CUL1 – Cullin-1, Arabidopsis thaliana [Q94AH6]

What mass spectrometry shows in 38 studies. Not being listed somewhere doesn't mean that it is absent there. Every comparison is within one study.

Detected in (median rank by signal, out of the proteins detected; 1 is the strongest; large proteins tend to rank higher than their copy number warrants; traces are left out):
embryo [#220 of 1900 (1 study)]
mature pollen [#650 of 3700 (1 study)]
seed [#1500 of 7800 (1 study)]
cell suspension culture [#1300 of 4800 (1 study)]
root [#1800 of 5700 (6 studies, 700 to 2500)]
cultured cells [#1700 of 3500 (3 studies, 380 to 2600)]
leaf epidermis [#1800 of 3700 (1 study)]
seedling [#2100 of 4700 (11 studies, middle half 1900 to 2600)]
whole plant [#2100 of 4800 (4 studies, 1300 to 3400)]
shoot [#2100 of 4100 (4 studies, 1000 to 2800)]
dry seed [#1800 of 2800 (1 study)]

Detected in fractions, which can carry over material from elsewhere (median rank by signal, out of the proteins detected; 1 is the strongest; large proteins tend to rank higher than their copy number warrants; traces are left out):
seed, polysomes [#820 of 5300 (1 study)]
cell suspension culture, soluble fraction [#1000 of 6000 (1 study)]
seed, monosomes [#1500 of 6300 (1 study)]

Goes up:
8 h high light vs normal light, in deg1 mutant [leaves of 5-week-old Arabidopsis thaliana Col-0 plants]: 1.9x (n=4)
lincomycin vs untreated, in Col-0 [6-day-old Arabidopsis thaliana Col-0 seedlings]: 1.7x (n=3)
lincomycin vs untreated, in gun1-102 mutant [6-day-old Arabidopsis thaliana gun1-102 mutant seedlings]: 1.9x (n=3)

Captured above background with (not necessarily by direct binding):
YFP-PAD4 pull-down vs YFP alone [GFP-trap pull-downs from rosette leaves of Arabidopsis thaliana 6 h after Pf0-1 avrRps4 infiltration]: 2.7x (n=4)
SAG101-YFP pull-down vs YFP alone [GFP-trap pull-downs from rosette leaves of Arabidopsis thaliana 6 h after Pf0-1 avrRps4 infiltration]: 2.2x (n=4)
3HA-FBW2 pull-down vs Col-0 control [anti-HA immunoprecipitates from Arabidopsis thaliana seedlings]: quantified only in FBW2 bait (n=4)
3HA-FBW2 pull-down in ago1-27 mutant vs Col-0 control [anti-HA immunoprecipitates from Arabidopsis thaliana seedlings]: quantified only in FBW2 in ago1-27 (n=4)
AHA-labelled click enrichment vs no-AHA control [click-enriched newly synthesized proteins from Arabidopsis thaliana seedlings]: 2.1x (n=4)
CHR4 pull-down vs YFP alone [GFP-trap pull-downs from nuclei of Arabidopsis thaliana shoot tissue]: 2.7x (n=3)

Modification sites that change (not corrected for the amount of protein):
K149 ubiquitination (K-ε-GG) (Q94AH6): dexamethasone (10 µM, 6 h, VND7 induction) vs mock, in VND7-VP16-GR line [10-day-old Arabidopsis thaliana seedlings]: quantified only in VND7 DEX (n=4)